== TG 16:0_20:3_16:1 ==

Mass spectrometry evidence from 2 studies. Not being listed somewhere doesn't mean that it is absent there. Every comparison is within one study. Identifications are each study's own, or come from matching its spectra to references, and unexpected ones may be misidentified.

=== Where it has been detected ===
  blood plasma (Homo sapiens) | 1 study
  lung (Mus musculus) | 1 study
  lung (Mus musculus with Mycobacterium tuberculosis) | 1 study

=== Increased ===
  blood plasma of adult human donors; diabetic kidney disease vs healthy control: 1.5-fold (n=15)

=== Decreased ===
  lung of adult female BALB/c mice; 12 weeks after Mycobacterium tuberculosis infection vs uninfected: 3.3-fold (n=5)